Title: Caenorhabditis elegans metr-1 Probable methionine synthase

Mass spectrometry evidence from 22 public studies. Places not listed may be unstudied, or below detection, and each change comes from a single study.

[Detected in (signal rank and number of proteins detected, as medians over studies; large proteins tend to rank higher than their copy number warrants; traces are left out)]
• larva [no. 630 of 3300 (1 study)]
• whole animal [no. 850 of 5000 (3 studies, 720 to 1700)]
• young adult [no. 1000 of 5200 (2 studies, 970 to 1100)]
• L4 larva [no. 1200 of 3800 (2 studies, 1100 to 1400)]
• whole organism [no. 1900 of 4800 (4 studies, 1400 to 2100)]
• whole body [no. 2100 of 5100 (7 studies, 1200 to 2800)]
• dauer larva [no. 1800 of 3100 (1 study)]

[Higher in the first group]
• whole daf-2(e1370) mutant Caenorhabditis elegans larvae | L3 larvae (exiting dauer) vs dauer larvae | 11-fold (n=3)
• insoluble fraction of lysate from non-synchronized hsp-17 deletion Caenorhabditis elegans heated at 37 °C | added Sip1 vs no added chaperone | 1.7-fold (n=4)

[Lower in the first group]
• insoluble protein aggregates from Caenorhabditis elegans | day 6 vs day 0, wild type | 1.5-fold (n=3)
• soluble fraction of lysate from non-synchronized hsp-17 deletion Caenorhabditis elegans heated at 37 °C | added Sip1 vs no added chaperone | 3.5-fold (n=4)
• whole adult C. elegans worms | day 5 vs day 1 of adulthood, wild type | 1.7-fold (n=4)
• whole adult Caenorhabditis elegans worms fed E. coli HT115 | adult day 12 vs adult day 2, both control RNAi | 1.7-fold (n=5)
• 1-day-old adult Caenorhabditis elegans wild-type worms | cisplatin (300 ug/ml, 6 h) vs untreated | 1.4-fold (n=4)
• 1-day-old adult Caenorhabditis elegans sek-1 mutant worms | cisplatin (300 ug/ml, 6 h) vs untreated, in sek-1 mutants | 1.4-fold (n=4)

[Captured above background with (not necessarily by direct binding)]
• streptavidin pull-downs from L4-stage Caenorhabditis elegans worms grown on OP50 with biotin at 25 C | MSTR-1::TurboID pull-down vs wild-type N2 (no TurboID) | 22-fold (n=3)
• GFP-Trap pull-downs from Caenorhabditis elegans | GCN-1 pull-down vs N2 control | quantified only in GCN-1 IP (n=3)
• streptavidin pull-downs of biotinylated proteins from whole Caenorhabditis elegans animals | DAF-16::TurboID pull-down vs control line pull-down, wild-type background | 33-fold (n=3)
• antiserum co-immunoprecipitations from lysate of mixed-stage Caenorhabditis elegans worms | Sip1 pull-down vs pre-immune serum control, at 20 °C | 2.5-fold (n=3)
• antiserum co-immunoprecipitations from lysate of mixed-stage Caenorhabditis elegans worms | Hsp16.2 pull-down vs pre-immune serum control, at 20 °C | 4.3-fold (n=3)